**Proteins co-purifying with GFP-tagged PA2G4 (Arx1 homolog) from human HCT116 colon cancer cells**

PA2G4, also called EBP1, is the human counterpart of yeast Arx1. Arx1 binds the large ribosomal subunit near the polypeptide exit tunnel during late 60S maturation. GFP-PA2G4 was pulled down with anti-GFP beads from HCT116 colon carcinoma cells and compared by SILAC with a pull-down from control cells.

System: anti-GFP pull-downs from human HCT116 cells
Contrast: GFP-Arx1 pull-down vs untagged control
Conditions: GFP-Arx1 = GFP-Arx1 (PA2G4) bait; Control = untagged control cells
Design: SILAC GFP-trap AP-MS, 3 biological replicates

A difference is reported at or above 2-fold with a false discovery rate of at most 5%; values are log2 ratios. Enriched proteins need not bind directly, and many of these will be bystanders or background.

Of 229 proteins tested, 102 were enriched.

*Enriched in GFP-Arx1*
gene name,protein,log2 ratio,replicates agreeing
LYAR,Cell growth-regulating nucleolar protein,+4.3,2/2
RPL23A,Large ribosomal subunit protein uL23,+4.0,3/3
TCOF1,Treacle protein,+3.8,3/3
RPL36A,Large ribosomal subunit protein eL42,+3.8,2/2
PA2G4,Proliferation-associated protein 2G4,+3.8,3/3
SRP9,Signal recognition particle 9 kDa protein,+3.7,2/2
RPL18,Large ribosomal subunit protein eL18,+3.7,3/3
TMED4,Transmembrane emp24 domain-containing protein 4,+3.6,2/2
HP1BP3,Heterochromatin protein 1-binding protein 3,+3.6,3/3
RPL15,Large ribosomal subunit protein eL15,+3.6,3/3
RPL35A,Large ribosomal subunit protein eL33,+3.5,2/2
RPL30,Large ribosomal subunit protein eL30,+3.5,2/2
NIP7,60S ribosome subunit biogenesis protein NIP7 homolog,+3.5,2/2
RPL26,Large ribosomal subunit protein uL24,+3.5,3/3
TOP1,DNA topoisomerase 1,+3.5,3/3
RPL21,Large ribosomal subunit protein eL21,+3.4,3/3
RRBP1,Ribosome-binding protein 1,+3.4,3/3
RPL37A,Large ribosomal subunit protein eL43,+3.4,2/2
DDX21,Nucleolar RNA helicase 2,+3.4,3/3
RPL12,Large ribosomal subunit protein uL11,+3.4,3/3
RPS6,Small ribosomal subunit protein eS6,+3.4,3/3
TMED9,Transmembrane emp24 domain-containing protein 9,+3.3,3/3
RPL7,Large ribosomal subunit protein uL30,+3.3,3/3
RPL29,Large ribosomal subunit protein eL29,+3.3,3/3
RPL27,Large ribosomal subunit protein eL27,+3.3,3/3
DHX30,ATP-dependent RNA helicase DHX30,+3.3,3/3
RPS9,Small ribosomal subunit protein uS4,+3.2,3/3
RPS3A,Small ribosomal subunit protein eS1,+3.2,3/3
TMED2,Transmembrane emp24 domain-containing protein 2,+3.2,3/3
RPL8,Large ribosomal subunit protein uL2,+3.2,3/3
MOV10,Helicase MOV-10,+3.2,2/2
SDC4,Syndecan-4,+3.1,3/3
SRP14,Signal recognition particle 14 kDa protein,+3.0,3/3
RPL13,Large ribosomal subunit protein eL13,+3.0,3/3
RPL4,Large ribosomal subunit protein uL4,+3.0,3/3
DDX24,ATP-dependent RNA helicase DDX24,+3.0,3/3
RPS10/RPS10P5,Small ribosomal subunit protein eS10,+3.0,2/2
RPS15,Small ribosomal subunit protein uS19,+3.0,2/2
PABPC4,Polyadenylate-binding protein 4,+3.0,2/2
STAU1,Double-stranded RNA-binding protein Staufen homolog 1,+2.9,3/3
TMED7,Transmembrane emp24 domain-containing protein 7,+2.9,3/3
RSL1D1,Ribosomal L1 domain-containing protein 1,+2.9,3/3
NOP2,28S rRNA (cytosine(4447)-C(5))-methyltransferase,+2.9,3/3
RPL34,Large ribosomal subunit protein eL34,+2.9,3/3
RBM28,RNA-binding protein 28,+2.9,3/3
RPL17,Large ribosomal subunit protein uL22,+2.8,3/3
RPL27A,Large ribosomal subunit protein uL15,+2.8,3/3
TMED10,Transmembrane emp24 domain-containing protein 10,+2.8,3/3
SPATS2L,SPATS2-like protein,+2.8,2/2
RPL32,Large ribosomal subunit protein eL32,+2.8,3/3
RPL6,Large ribosomal subunit protein eL6,+2.7,3/3
RPL36,Large ribosomal subunit protein eL36,+2.7,2/2
RPL18A,Large ribosomal subunit protein eL20,+2.7,3/3
RPL13A,Large ribosomal subunit protein uL13,+2.7,3/3
RRP9,U3 small nucleolar RNA-interacting protein 2,+2.6,3/3
RPS24,Small ribosomal subunit protein eS24,+2.6,3/3
EBNA1BP2,Probable rRNA-processing protein EBP2,+2.6,3/3
RPL3,Large ribosomal subunit protein uL3,+2.6,3/3
HNRNPM,Heterogeneous nuclear ribonucleoprotein M,+2.6,3/3
DDX18,ATP-dependent RNA helicase DDX18,+2.6,2/2
DST,Dystonin,+2.5,3/3
RPL28,Large ribosomal subunit protein eL28,+2.5,3/3
SSB,Lupus La protein,+2.5,3/3
NAT10,RNA cytidine acetyltransferase,+2.5,2/2
YBX1,Y-box-binding protein 1,+2.4,3/3
KRR1,KRR1 small subunit processome component homolog,+2.4,2/2
PABPC1,Polyadenylate-binding protein 1,+2.3,3/3
HNRNPUL1,Heterogeneous nuclear ribonucleoprotein U-like protein 1,+2.3,3/3
NOP56,Nucleolar protein 56,+2.3,3/3
NCL,Nucleolin,+2.2,3/3
RPL10,Large ribosomal subunit protein uL16,+2.2,3/3
FBL,rRNA 2'-O-methyltransferase fibrillarin,+2.2,3/3
ILF3,Interleukin enhancer-binding factor 3,+2.1,3/3
PARP1,Poly [ADP-ribose] polymerase 1,+2.1,2/2
RPL14,Large ribosomal subunit protein eL14,+2.1,3/3
MKI67,Proliferation marker protein Ki-67,+2.0,3/3
RPL7A,Large ribosomal subunit protein eL8,+2.0,3/3
ILF2,Interleukin enhancer-binding factor 2,+2.0,2/2
DHX15,ATP-dependent RNA helicase DHX15,+2.0,3/3
H1-0,Histone H1.0,+1.9,3/3
GNL3,Guanine nucleotide-binding protein-like 3,+1.9,2/2
RPL10A,Large ribosomal subunit protein uL1,+1.9,3/3
NOLC1,Nucleolar and coiled-body phosphoprotein 1,+1.8,3/3
RPL24,Large ribosomal subunit protein eL24,+1.8,3/3
RPS13,Small ribosomal subunit protein uS15,+1.8,2/2
HNRNPU,Heterogeneous nuclear ribonucleoprotein U,+1.8,3/3
RPLP0,Large ribosomal subunit protein uL10,+1.8,3/3
RPL19,Large ribosomal subunit protein eL19,+1.7,3/3
RPS8,Small ribosomal subunit protein eS8,+1.7,3/3
ERP44,Endoplasmic reticulum resident protein 44,+1.6,2/2
RPL11,Large ribosomal subunit protein uL5,+1.6,3/3
DHX9,ATP-dependent RNA helicase A,+1.6,3/3
NOP58,Nucleolar protein 58,+1.6,2/2
RPL35,Large ribosomal subunit protein uL29,+1.6,2/2
H1-2,Histone H1.2,+1.6,3/3
EIF6,Eukaryotic translation initiation factor 6,+1.6,2/2
RPLP2,Large ribosomal subunit protein P2,+1.5,2/2
XRN2,5'-3' exoribonuclease 2,+1.4,3/3
RPS4X/RPS4Y1,"Small ribosomal subunit protein eS4, X isoform",+1.4,3/3
RPS23,Small ribosomal subunit protein uS12,+1.3,3/3
HNRNPF,Heterogeneous nuclear ribonucleoprotein F,+1.3,3/3
RPL5,Large ribosomal subunit protein uL18,+1.1,3/3

The enriched list is dominated by large-subunit ribosomal proteins and nucleolar biogenesis factors such as LYAR, TCOF1, NIP7 and DDX21. Proteins of ER-bound translation, SRP9 and RRBP1, are also enriched, as are the TMED cargo receptors. This fits PA2G4 binding near the exit tunnel of mature ribosomes as well as pre-60S particles.